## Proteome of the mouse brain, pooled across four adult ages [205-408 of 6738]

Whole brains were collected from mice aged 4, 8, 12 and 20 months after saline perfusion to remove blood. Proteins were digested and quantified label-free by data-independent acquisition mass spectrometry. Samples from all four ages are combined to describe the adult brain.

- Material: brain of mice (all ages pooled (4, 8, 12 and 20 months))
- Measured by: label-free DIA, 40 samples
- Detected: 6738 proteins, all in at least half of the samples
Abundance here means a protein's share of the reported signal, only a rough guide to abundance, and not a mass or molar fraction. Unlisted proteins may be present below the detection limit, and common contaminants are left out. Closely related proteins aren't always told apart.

205. Reticulon-1 (Rtn1) [Q8K0T0] — 0.083%
206. Synaptic vesicle glycoprotein 2A (Sv2a) [Q9JIS5] — 0.083%
207. Contactin-1 (Cntn1) [P12960] — 0.082%
208. Microtubule-associated protein 1 light chain 3 beta (Map1lc3b) [Q9CQV6] — 0.081%
209. Acyl-CoA-binding protein (Dbi) [P31786] — 0.081%
210. Cytochrome b-c1 complex subunit 9 (Uqcr10) [Q8R1I1] — 0.08%
211. Succinate--CoA ligase [ADP/GDP-forming] subunit alpha, mitochondrial (Suclg1) [Q9WUM5] — 0.08%
212. Serine/threonine-protein phosphatase 2A 65 kDa regulatory subunit A alpha isoform (Ppp2r1a) [Q76MZ3] — 0.08%
213. AP-2 complex subunit beta (Ap2b1) [Q9DBG3] — 0.079%
214. Isocitrate dehydrogenase [NAD] subunit gamma 1, mitochondrial (Idh3g) [P70404] — 0.079%
215. CD81 antigen (Cd81) [P35762] — 0.078%
216. NADH dehydrogenase [ubiquinone] iron-sulfur protein 3, mitochondrial (Ndufs3) [Q9DCT2] — 0.077%
217. Fatty acid-binding protein, heart (Fabp3) [P11404] — 0.076%
218. Calcium/calmodulin-dependent protein kinase type II subunit beta (Camk2b) [P28652] — 0.075%
219. Mitochondrial 2-oxoglutarate/malate carrier protein (Slc25a11) [Q9CR62] — 0.075%
220. Mitochondrial glutamate carrier 1 (Slc25a22) [Q9D6M3] — 0.074%
221. Endoplasmin (Hsp90b1) [P08113] — 0.074%
222. Glycogen phosphorylase, brain form (Pygb) [Q8CI94] — 0.074%
223. Clathrin light chain A (Clta) [O08585] — 0.074%
224. Succinate--CoA ligase [ADP-forming] subunit beta, mitochondrial (Sucla2) [Q9Z2I9] — 0.074%
225. Protein kinase C and casein kinase substrate in neurons protein 1 (Pacsin1) [Q61644] — 0.074%
226. Dihydrolipoyllysine-residue succinyltransferase component of 2-oxoglutarate dehydrogenase complex, mitochondrial (Dlst) [Q9D2G2] — 0.074%
227. NADH-ubiquinone oxidoreductase 75 kDa subunit, mitochondrial (Ndufs1) [Q91VD9] — 0.073%
228. Electrogenic aspartate/glutamate antiporter SLC25A12, mitochondrial (Slc25a12) [Q8BH59] — 0.073%
229. Cytochrome c oxidase subunit 7C, mitochondrial (Cox7c) [P17665] — 0.072%
230. Transketolase (Tkt) [P40142] — 0.07%
231. Fumarate hydratase, mitochondrial (Fh) [P97807] — 0.07%
232. ATP synthase peripheral stalk subunit F6, mitochondrial (Atp5pf) [P97450] — 0.069%
233. Guanine nucleotide-binding protein G(I)/G(S)/G(O) subunit gamma-3 (Gng3) [P63216] — 0.069%
234. Calretinin (Calb2) [Q08331] — 0.069%
235. Alpha globin 1 (Hba-a1) [Q91VB8] — 0.069%
236. ATP-dependent 6-phosphofructokinase, muscle type (Pfkm) [P47857] — 0.068%
237. Mitogen-activated protein kinase 1 (Mapk1) [P63085] — 0.068%
238. S-adenosylhomocysteine hydrolase-like protein 1 (Ahcyl1) [Q80SW1] — 0.068%
239. Brevican core protein (Bcan) [Q61361] — 0.068%
240. NADH dehydrogenase [ubiquinone] 1 alpha subcomplex subunit 13 (Ndufa13) [Q9ERS2] — 0.067%
241. Spectrin beta chain, non-erythrocytic 1 (Sptbn1) [Q62261] — 0.067%
242. Peroxiredoxin-4 (Prdx4) [O08807] — 0.067%
243. GTP-binding nuclear protein Ran (Ran) [P62827] — 0.066%
244. Myelin-associated glycoprotein (Mag) [P20917] — 0.066%
245. Alpha-adducin (Add1) [Q9QYC0] — 0.066%
246. AP-2 complex subunit alpha-1 (Ap2a1) [P17426] — 0.066%
247. Transforming protein RhoA (Rhoa) [Q9QUI0] — 0.066%
248. Parkinson disease protein 7 homolog (Park7) [Q99LX0] — 0.065%
249. Isocitrate dehydrogenase (Idh3b) [Q91VA7] — 0.065%
250. Ras-related protein Rab-35 (Rab35) [Q6PHN9] — 0.065%
251. Actin-related protein 2/3 complex subunit 4 (Arpc4) [P59999] — 0.065%
252. Glial fibrillary acidic protein (Gfap) [P03995] — 0.064%
253. Clathrin coat assembly protein AP180 (Snap91) [Q61548] — 0.064%
254. Microtubule-associated protein 1A (Map1a) [Q9QYR6] — 0.064%
255. Ubiquitin-like modifier-activating enzyme 1 (Uba1) [Q02053] — 0.064%
256. Microtubule-associated protein 2 (Map2) [P20357] — 0.064%
257. Profilin-1 (Pfn1) [P62962] — 0.064%
258. Tropomyosin alpha-1 chain (Tpm1) [P58771] — 0.064%
259. Complexin-2 (Cplx2) [P84086] — 0.063%
260. Guanine nucleotide-binding protein G(i) subunit alpha-2 (Gnai2) [P08752] — 0.063%
261. Ferritin heavy chain (Fth1) [P09528] — 0.062%
262. Succinate dehydrogenase [ubiquinone] flavoprotein subunit, mitochondrial (Sdha) [Q8K2B3] — 0.062%
263. Guanine nucleotide-binding protein G(I)/G(S)/G(O) subunit gamma-12 (Gng12) [Q9DAS9] — 0.062%
264. Ras-related protein Rap-1b (Rap1b) [Q99JI6] — 0.061%
265. Neurochondrin (Ncdn) [Q9Z0E0] — 0.061%
266. Adenylate kinase isoenzyme 1 (Ak1) [Q9R0Y5] — 0.06%
267. Phytanoyl-CoA hydroxylase-interacting protein-like (Phyhipl) [Q8BGT8] — 0.06%
268. Oligodendrocyte-myelin glycoprotein (Omg) [Q63912] — 0.06%
269. Adenylyl cyclase-associated protein 1 (Cap1) [P40124] — 0.06%
270. Dihydropteridine reductase (Qdpr) [Q8BVI4] — 0.06%
271. Plasma membrane calcium-transporting ATPase 1 (Atp2b1) [G5E829] — 0.06%
272. Protein NDRG2 (Ndrg2) [Q9QYG0] — 0.059%
273. Transgelin-3 (Tagln3) [Q9R1Q8] — 0.059%
274. Succinate-semialdehyde dehydrogenase, mitochondrial (Aldh5a1) [Q8BWF0] — 0.058%
275. Heat shock 70 kDa protein 4L (Hspa4l) [P48722] — 0.058%
276. Prostaglandin E synthase 3 (Ptges3) [Q9R0Q7] — 0.058%
277. Transitional endoplasmic reticulum ATPase (Vcp) [Q01853] — 0.058%
278. NADH dehydrogenase [ubiquinone] flavoprotein 1, mitochondrial (Ndufv1) [Q91YT0] — 0.058%
279. ATP synthase F1 subunit epsilon (Atpif1) [E9PV44] — 0.057%
280. Importin-7 (Ipo7) [Q9EPL8] — 0.057%
281. Heterogeneous nuclear ribonucleoprotein K (Hnrnpk) [P61979] — 0.055%
282. NADH dehydrogenase [ubiquinone] 1 beta subcomplex subunit 10 (Ndufb10) [Q9DCS9] — 0.055%
283. Guanine nucleotide-binding protein G(q) subunit alpha (Gnaq) [P21279] — 0.055%
284. Fascin (Fscn1) [Q61553] — 0.055%
285. Inositol-3-phosphate synthase 1 (Isyna1) [Q9JHU9] — 0.055%
286. 2-oxoglutarate dehydrogenase complex component E1 (Ogdh) [Q60597] — 0.055%
287. Amino acid transporter heavy chain SLC3A2 (Slc3a2) [P10852] — 0.055%
288. Septin-5 (Septin5) [Q9Z2Q6] — 0.054%
289. Limbic system-associated membrane protein (Lsamp) [Q8BLK3] — 0.054%
290. Sideroflexin-3 (Sfxn3) [Q91V61] — 0.054%
291. NADH dehydrogenase [ubiquinone] 1 subunit C2 (Ndufc2) [Q9CQ54] — 0.054%
292. Tenascin-R (Tnr) [Q8BYI9] — 0.054%
293. Methylglutaconyl-CoA hydratase, mitochondrial (Auh) [Q9JLZ3] — 0.054%
294. Dual specificity mitogen-activated protein kinase kinase 1 (Map2k1) [P31938] — 0.053%
295. Actin, gamma-enteric smooth muscle (Actg2) [P63268] — 0.053%
296. Actin-related protein 2 (Actr2) [P61161] — 0.053%
297. ATP synthase F(0) complex subunit k, mitochondrial (Atp5mk) [Q78IK2] — 0.053%
298. CDGSH iron-sulfur domain-containing protein 1 (Cisd1) [Q91WS0] — 0.053%
299. Ras-related protein Rab-1B (Rab1b) [Q9D1G1] — 0.053%
300. Succinyl-CoA:3-ketoacid coenzyme A transferase 1, mitochondrial (Oxct1) [Q9D0K2] — 0.053%
301. Tyrosine-protein phosphatase non-receptor type substrate 1 (Sirpa) [P97797] — 0.052%
302. D-dopachrome decarboxylase (Ddt) [O35215] — 0.052%
303. Acetyl-CoA acetyltransferase, mitochondrial (Acat1) [Q8QZT1] — 0.052%
304. Ras-related protein Rab-10 (Rab10) [P61027] — 0.052%
305. Solute carrier family 12 member 5 (Slc12a5) [Q91V14] — 0.051%
306. Ankyrin-2 (Ank2) [Q8C8R3] — 0.051%
307. Cell division control protein 42 homolog (Cdc42) [P60766] — 0.051%
308. Cytochrome b-c1 complex subunit 6, mitochondrial (Uqcrh) [P99028] — 0.051%
309. NADH dehydrogenase [ubiquinone] 1 beta subcomplex subunit 11, mitochondrial (Ndufb11) [O09111] — 0.051%
310. NADH dehydrogenase [ubiquinone] 1 alpha subcomplex subunit 10, mitochondrial (Ndufa10) [Q99LC3] — 0.05%
311. Guanine nucleotide-binding protein G(i) subunit alpha-1 (Gnai1) [B2RSH2] — 0.05%
312. Heterogeneous nuclear ribonucleoprotein A3 (Hnrnpa3) [Q8BG05] — 0.05%
313. Protein disulfide-isomerase A3 (Pdia3) [P27773] — 0.05%
314. Phytanoyl-CoA hydroxylase-interacting protein (Phyhip) [Q8K0S0] — 0.049%
315. TBC1 domain family member 8B (Tbc1d8b) [A3KGB4] — 0.049%
316. Stress-70 protein, mitochondrial (Hspa9) [P38647] — 0.049%
317. Succinate dehydrogenase [ubiquinone] iron-sulfur subunit, mitochondrial (Sdhb) [Q9CQA3] — 0.049%
318. Microtubule-associated protein RP/EB family member 3 (Mapre3) [Q6PER3] — 0.049%
319. AP-2 complex subunit alpha-2 (Ap2a2) [P17427] — 0.048%
320. Lymphocyte antigen 6H (Ly6h) [Q9WUC3] — 0.048%
321. Sodium/potassium-transporting ATPase subunit beta-3 (Atp1b3) [P97370] — 0.048%
322. Amphiphysin (Amph) [Q7TQF7] — 0.048%
323. Receptor-type tyrosine-protein phosphatase zeta (Ptprz1) [B9EKR1] — 0.048%
324. Reticulon-4 (Rtn4) [Q99P72] — 0.048%
325. V-type proton ATPase subunit G 2 (Atp6v1g2) [Q9WTT4] — 0.048%
326. Myosin-10 (Myh10) [Q61879] — 0.048%
327. 2-iminobutanoate/2-iminopropanoate deaminase (Rida) [P52760] — 0.048%
328. Neurofilament heavy polypeptide (Nefh) [P19246] — 0.048%
329. ProSAAS (Pcsk1n) [Q9QXV0] — 0.048%
330. Cytochrome c oxidase subunit 6A1, mitochondrial (Cox6a1) [P43024] — 0.048%
331. Serine/threonine-protein phosphatase PP1-alpha catalytic subunit (Ppp1ca) [P62137] — 0.048%
332. Synaptic vesicle glycoprotein 2B (Sv2b) [Q8BG39] — 0.047%
333. Glutathione S-transferase Mu 5 (Gstm5) [P48774] — 0.047%
334. Guanine deaminase (Gda) [Q9R111] — 0.047%
335. Calreticulin (Calr) [P14211] — 0.047%
336. Heat shock 70 kDa protein 4 (Hspa4) [Q61316] — 0.047%
337. Sarcoplasmic/endoplasmic reticulum calcium ATPase 2 (Atp2a2) [O55143] — 0.047%
338. Thioredoxin (Txn) [P10639] — 0.047%
339. Ubiquitin-conjugating enzyme E2 N (Ube2n) [P61089] — 0.046%
340. Coactosin-like protein (Cotl1) [Q9CQI6] — 0.046%
341. Transcriptional activator protein Pur-alpha (Pura) [P42669] — 0.046%
342. WD repeat-containing protein 1 (Wdr1) [O88342] — 0.045%
343. Fatty acid-binding protein 5 (Fabp5) [Q05816] — 0.045%
344. Elongation factor Tu, mitochondrial (Tufm) [Q8BFR5] — 0.045%
345. Nuclear transport factor 2 (Nutf2) [P61971] — 0.045%
346. Galectin-1 (Lgals1) [P16045] — 0.045%
347. Protein S100-B (S100b) [P50114] — 0.045%
348. Band 4.1-like protein 3 (Epb41l3) [Q9WV92] — 0.044%
349. MICOS complex subunit Mic60 (Immt) [Q8CAQ8] — 0.044%
350. Actin-related protein 2/3 complex subunit 3 (Arpc3) [Q9JM76] — 0.044%
351. Eukaryotic translation initiation factor 5A-1 (Eif5a) [P63242] — 0.044%
352. Guanine nucleotide-binding protein G(I)/G(S)/G(O) subunit gamma-7 (Gng7) [Q61016] — 0.044%
353. Annexin A5 (Anxa5) [P48036] — 0.044%
354. Clathrin light chain B (Cltb) [Q6IRU5] — 0.044%
355. Ras-related protein Ral-A (Rala) [P63321] — 0.044%
356. Immunoglobulin superfamily member 8 (Igsf8) [Q8R366] — 0.044%
357. V-type proton ATPase 16 kDa proteolipid subunit c (Atp6v0c) [P63082] — 0.043%
358. Core histone macro-H2A.1 (Macroh2a1) [Q9QZQ8] — 0.043%
359. Glutamine amidotransferase-like class 1 domain-containing protein 3, mitochondrial (Gatd3) [Q9D172] — 0.043%
360. Destrin (Dstn) [Q9R0P5] — 0.043%
361. cAMP-dependent protein kinase catalytic subunit alpha (Prkaca) [P05132] — 0.043%
362. Endoplasmic reticulum chaperone BiP (Hspa5) [P20029] — 0.043%
363. Heterogeneous nuclear ribonucleoprotein U (Hnrnpu) [Q8VEK3] — 0.042%
364. Stress-induced-phosphoprotein 1 (Stip1) [Q60864] — 0.042%
365. NADH dehydrogenase [ubiquinone] iron-sulfur protein 8, mitochondrial (Ndufs8) [Q8K3J1] — 0.042%
366. Elongation factor 2 (Eef2) [P58252] — 0.042%
367. Heterogeneous nuclear ribonucleoprotein D0 (Hnrnpd) [Q60668] — 0.042%
368. Prohibitin-2 (Phb2) [O35129] — 0.042%
369. Ras-related protein Rab-1A (Rab1a) [P62821] — 0.041%
370. FYVE, RhoGEF and PH domain-containing protein 2 (Fgd2) [Q8BY35] — 0.041%
371. NADH dehydrogenase [ubiquinone] iron-sulfur protein 2, mitochondrial (Ndufs2) [Q91WD5] — 0.041%
372. Lactoylglutathione lyase (Glo1) [Q9CPU0] — 0.041%
373. Neurotrimin (Ntm) [Q99PJ0] — 0.041%
374. Opioid-binding protein/cell adhesion molecule-like (Opcml) [Q6DFY2] — 0.041%
375. Ras-related protein Rab-11B (Rab11b) [P46638] — 0.041%
376. NADH dehydrogenase [ubiquinone] 1 alpha subcomplex subunit 12 (Ndufa12) [Q7TMF3] — 0.041%
377. Coronin-1A (Coro1a) [O89053] — 0.04%
378. Cell cycle exit and neuronal differentiation protein 1 (Cend1) [Q9JKC6] — 0.04%
379. Cell adhesion molecule 3 (Cadm3) [Q99N28] — 0.04%
380. Ubiquitin carboxyl-terminal hydrolase 5 (Usp5) [P56399] — 0.04%
381. NADH dehydrogenase [ubiquinone] 1 beta subcomplex subunit 8, mitochondrial (Ndufb8) [Q9D6J5] — 0.04%
382. Stathmin (Stmn1) [P54227] — 0.04%
383. NADH dehydrogenase [ubiquinone] 1 alpha subcomplex subunit 8 (Ndufa8) [Q9DCJ5] — 0.04%
384. Septin-4 (Septin4) [P28661] — 0.04%
385. Microtubule-associated protein 1B (Map1b) [P14873] — 0.04%
386. Protein NipSnap homolog 1 (Nipsnap1) [O55125] — 0.04%
387. V-type proton ATPase subunit D (Atp6v1d) [P57746] — 0.04%
388. S-phase kinase-associated protein 1 (Skp1) [Q9WTX5] — 0.039%
389. Poly(rC)-binding protein 2 (Pcbp2) [Q61990] — 0.039%
390. Ras-related protein Rab-5C (Rab5c) [P35278] — 0.039%
391. Ubiquitin thioesterase OTUB1 (Otub1) [Q7TQI3] — 0.039%
392. Calnexin (Canx) [P35564] — 0.039%
393. Pyridoxal kinase (Pdxk) [Q8K183] — 0.039%
394. NADH dehydrogenase [ubiquinone] iron-sulfur protein 5 (Ndufs5) [Q99LY9] — 0.039%
395. Eukaryotic initiation factor 4A-II (Eif4a2) [P10630] — 0.039%
396. Cell adhesion molecule 2 (Cadm2) [Q8BLQ9] — 0.039%
397. Acyl-coenzyme A thioesterase 13 (Acot13) [Q9CQR4] — 0.039%
398. V-type proton ATPase subunit S1 (Atp6ap1) [Q9R1Q9] — 0.039%
399. Cullin-associated NEDD8-dissociated protein 1 (Cand1) [Q6ZQ38] — 0.039%
400. Protein kinase C epsilon type (Prkce) [P16054] — 0.038%
401. Sodium- and chloride-dependent GABA transporter 1 (Slc6a1) [P31648] — 0.038%
402. Protein kinase C gamma type (Prkcg) [P63318] — 0.038%
403. Ras-related protein Rab-6A (Rab6a) [P35279] — 0.038%
404. Alpha-actinin-1 (Actn1) [Q7TPR4] — 0.038%
405. Electrogenic sodium bicarbonate cotransporter 1 (Slc4a4) [O88343] — 0.038%
406. Actin-related protein 2/3 complex subunit 1A (Arpc1a) [Q9R0Q6] — 0.037%
407. Glutathione S-transferase 3, mitochondrial (Mgst3) [Q9CPU4] — 0.037%
408. ATP synthase F(0) complex subunit 8 (Mtatp8) [P03930] — 0.037%